Glycine max LOC100780156, Ig-like domain-containing protein

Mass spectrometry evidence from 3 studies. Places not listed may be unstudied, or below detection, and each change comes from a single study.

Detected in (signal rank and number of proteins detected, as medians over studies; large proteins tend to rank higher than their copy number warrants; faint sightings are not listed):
- miso (microbial community with Glycine max); rank 640 of 1200 (1 study)
- root; rank 1600 of 5500 (1 study)
- leaf; rank 2900 of 7200 (1 study)